Title: Saccharomyces cerevisiae Transcription regulatory protein SNF2 (SNF2)

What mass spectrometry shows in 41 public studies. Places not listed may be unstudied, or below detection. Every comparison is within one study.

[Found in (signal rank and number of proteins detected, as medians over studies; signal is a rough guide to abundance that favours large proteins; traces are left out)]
- cultured cells [rank 1800 of 3800 (33 studies, middle half 1300 to 2400)]

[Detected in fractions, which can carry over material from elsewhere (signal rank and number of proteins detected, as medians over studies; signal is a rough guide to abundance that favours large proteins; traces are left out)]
- cultured cells, nucleus [rank 380 of 3400 (1 study)]
- cultured cells, chromatin [rank 600 of 4300 (2 studies, 190 to 1000)]
- cultured cells, insoluble fraction [rank 980 of 3300 (1 study)]

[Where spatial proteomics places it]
- nucleus [yeast cells]

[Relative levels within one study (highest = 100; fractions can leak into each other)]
- fractions of cultured cells: 24,000 g pellet 100, 1,000 g pellet 84, 78,000 g pellet 76, 3,000 g pellet 73, down to cytosol 6

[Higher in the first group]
- Saccharomyces cerevisiae anchor-away strain cells; Hsf1 depletion with Msn2/Msn4 deletion vs control strain, at 37 °C for 30 min: 1.5x (n=3)

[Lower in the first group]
- wild-type Saccharomyces cerevisiae cells grown in SCD medium; tunicamycin (4 h) vs untreated: 2.3x (n=4)
- Saccharomyces cerevisiae chemostat cultures at dilution rate 0.2 per hour; nitrogen limitation (C/N 30) vs carbon limitation: 1.3x (n=2)
- Saccharomyces cerevisiae chemostat cultures at dilution rate 0.2 per hour; nitrogen limitation (C/N 50) vs carbon limitation: 1.3x (n=2)
- chromatin fraction of alpha-factor G1-arrested Saccharomyces cerevisiae cells; Zeocin vs untreated, in wild-type cells: 1.3x (n=3)

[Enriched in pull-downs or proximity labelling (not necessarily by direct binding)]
- TAP-tag purifications from Saccharomyces cerevisiae cells vs total protein extract of Saccharomyces cerevisiae cells; Lsm1-TAP pull-down vs total extract: quantified only in Lsm1 pull-down (n=3)
- TAP-tag purifications from Saccharomyces cerevisiae cells vs total protein extract of Saccharomyces cerevisiae cells; Lsm7-TAP pull-down vs total extract: quantified only in Lsm7 pull-down (n=3)
- TAP-tag purifications from Saccharomyces cerevisiae cells vs total protein extract of Saccharomyces cerevisiae cells; Pab1-TAP pull-down vs total extract: quantified only in Pab1 pull-down (n=3)
- TAP-tag purifications from Saccharomyces cerevisiae cells vs total protein extract of Saccharomyces cerevisiae cells; Pat1-TAP pull-down vs total extract: quantified only in Pat1 pull-down (n=3)

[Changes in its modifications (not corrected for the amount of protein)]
- S1340 phosphorylation (P22082): Saccharomyces cerevisiae wild-type cells grown in synthetic dextrose complete medium; nitrogen starvation vs exponential growth, wild type: 1.5x lower (n=6)
- S1375 phosphorylation (P22082): Saccharomyces cerevisiae cells grown in SD medium; 8 days of starvation vs exponential growth, both untreated: 3.4x lower (n=3)
- S358 phosphorylation (P22082): Saccharomyces cerevisiae BY4741 cells; starvation vs exponential growth: 2.6x lower (n=2)
- S716 phosphorylation (P22082): Saccharomyces cerevisiae cells grown in synthetic dextrose complete medium; rapamycin for 1 h vs untreated, in npr1 deletion cells: 1.6x higher (n=3)
- S716 phosphorylation (P22082): Saccharomyces cerevisiae wild-type cells grown in synthetic dextrose complete medium; nitrogen starvation vs exponential growth, wild type: 1.7x higher (n=6)
- S716 phosphorylation (P22082): Saccharomyces cerevisiae BY4741 cells; starvation vs exponential growth: 6.2x higher (n=2)
- T379 phosphorylation (P22082): Saccharomyces cerevisiae cells grown in synthetic dextrose complete medium; rapamycin for 1 h vs untreated, in npr1 deletion cells: 2.6x higher (n=3)
- T379 phosphorylation (P22082): Saccharomyces cerevisiae wild-type cells grown in synthetic dextrose complete medium; nitrogen starvation vs exponential growth, wild type: 2.1x higher (n=6)
- T383 phosphorylation (P22082): Saccharomyces cerevisiae cells grown in synthetic dextrose complete medium; rapamycin for 1 h vs untreated, in npr1 deletion cells: 1.7x higher (n=3)